Ventricular lipids in female mice homozygous for a dominant-negative PI3K transgene versus non-transgenic

Ventricles were collected from about 20-week-old female FVB/N mice. One group carries two copies of a heart-specific dominant-negative class IA PI3K transgene and the other no transgene. Reduced PI3K signalling gives smaller hearts with dysfunction, fibrosis, arrhythmia and greater susceptibility to atrial enlargement. Lipids were measured by targeted LC-MS/MS.

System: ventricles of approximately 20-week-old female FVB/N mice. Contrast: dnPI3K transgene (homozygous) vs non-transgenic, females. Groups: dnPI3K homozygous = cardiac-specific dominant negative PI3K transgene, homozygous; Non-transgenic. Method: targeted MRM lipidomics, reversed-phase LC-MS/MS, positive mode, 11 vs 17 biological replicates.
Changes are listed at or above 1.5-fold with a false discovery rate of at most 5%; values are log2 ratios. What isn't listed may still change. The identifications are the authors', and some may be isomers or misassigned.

Of 621 compounds tested, 32 were higher and 32 lower in “dnPI3K homozygous” than in “Non-transgenic”.

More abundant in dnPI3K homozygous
compound	log2_fold_change	same_direction_in
CAR 16:0;OH	+1.7	11/11
CAR 18:1;OH	+1.7	10/11
CAR 16:1;OH	+1.6	10/11
GM3 18:2;O2/24:1	+1.6	11/11
HexCer 18:2;O2/22:0	+1.5	11/11
CAR 18:0;OH	+1.5	8/11
CAR 14:1;OH	+1.4	10/11
CAR 16:0	+1.3	10/11
CAR 14:0;OH	+1.3	10/11
HexCer 18:2;O2/20:0	+1.3	11/11
CAR 18:1	+1.2	10/11
HexCer 18:1;O2/20:0	+1.2	11/11
HexCer 18:1;O2/22:0	+1.1	11/11
GM3 18:1;O2/24:0	+1.1	10/11
HexCer 18:2;O2/24:0	+1.0	9/11
PC 32:2	+1.0	11/11
PC 14:0_16:0	+1.0	11/11
CAR 18:0	+0.9	9/11
LPC O-22:1	+0.9	10/11
CAR 14:0	+0.8	10/11
HexCer 18:1;O2/24:0	+0.8	10/11
GM3 18:1;O2/22:0	+0.7	11/11
LPC 14:0	+0.7	10/11
GM3 18:1;O2/24:1	+0.7	10/11
HexCer 18:1;O2/24:1	+0.7	10/11
PS 36:1	+0.7	11/11
PC P-20:0/20:4	+0.7	11/11
HexCer 18:1;O2/16:0	+0.6	10/11
Hex2Cer 18:1;O2/24:0	+0.6	11/11
PC 14:0_20:4	+0.6	11/11
PC P-16:0/14:0	+0.6	10/11
PC 32:1	+0.6	11/11

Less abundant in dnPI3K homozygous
molecule	log2_fold_change	same_direction_in
TG 58:8	-1.7	11/11
TG 58:9	-1.7	11/11
PE O-18:1/22:6	-1.5	11/11
TG 56:7	-1.5	11/11
TG 56:6	-1.5	11/11
TG 56:8	-1.3	11/11
TG 58:10	-1.3	11/11
PC 44:12	-1.3	11/11
PE O-16:0/22:6	-1.3	11/11
PC 42:10	-1.2	11/11
PC P-16:0/18:1	-1.1	11/11
PE O-18:0/22:6	-1.1	11/11
PC P-18:1/18:1	-1.0	11/11
PE O-18:0/22:5	-0.9	11/11
PC 42:9	-0.9	11/11
DG 18:2_22:6	-0.9	11/11
PC O-40:7	-0.8	11/11
PE P-18:1/22:6	-0.8	11/11
PC 18:2_20:5	-0.8	11/11
PC O-16:0/22:6	-0.8	11/11
PE O-38:5	-0.8	11/11
PE P-18:1/22:5	-0.8	11/11
PE O-18:1/18:2	-0.8	10/11
PE P-17:0/22:6	-0.8	11/11
DG 18:2_20:4	-0.7	11/11
PC 38:6	-0.7	11/11
PC 38:7	-0.7	11/11
PC 40:8	-0.7	10/11
PC O-18:1/18:2	-0.6	11/11
PE P-18:1/18:2	-0.6	11/11
TG 54:4	-0.6	10/11
PC O-36:5	-0.6	11/11

Long-chain hydroxylated acylcarnitines rise about 2.5- to 3.3-fold; hydroxyacylcarnitines accumulate when mitochondrial long-chain fatty acid oxidation is incomplete. Glycosphingolipids also increase, including hexosylceramides and GM3 species, whereas triacylglycerols rich in polyunsaturated chains (TG 56:6 to 58:10) and DHA-containing ether phospholipids decrease. Because reduced PI3K alters heart structure and function, some changes may reflect pathology rather than PI3K signalling directly.